## Vaccinia virus OPG035 Protein OPG035

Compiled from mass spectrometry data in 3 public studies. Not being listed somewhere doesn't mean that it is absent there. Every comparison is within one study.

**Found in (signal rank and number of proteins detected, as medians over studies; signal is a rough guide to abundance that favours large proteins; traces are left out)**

* HFFF-TERT fibroblasts (Homo sapiens with Vaccinia virus) — rank 400 of 7200 (1 study)

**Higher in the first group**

* vaccinia virus 4 h vs 18 h mock, in human HFFF-TERT fibroblasts: 1.7× (n=3)
* vaccinia virus 6 h vs 18 h mock, in human HFFF-TERT fibroblasts: 6.1× (n=3)
* vaccinia virus 8 h vs 18 h mock, in human HFFF-TERT fibroblasts: 11× (n=3)
* vaccinia virus 12 h vs 18 h mock, in human HFFF-TERT fibroblasts: 19× (n=3); this study has 2 more such comparisons
* vaccinia virus infection (18 h) vs mock, in human HFFF-TERT fibroblasts, cell-surface glycoprotein enrichment: 7.3× (n=2)
* vvDD-IL15 vaccinia virus infection vs mock, in human PANC-1 pancreatic carcinoma cells: 7.3× (n=4)
* vvDD-IL2 vaccinia virus infection vs mock, in human PANC-1 pancreatic carcinoma cells: 5.3× (n=4)

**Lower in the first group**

* MG132 (from 2 h after infection) vs no MG132, in vaccinia virus infection at 12 h, in human HFFF-TERT fibroblasts: 2.3× (n=3)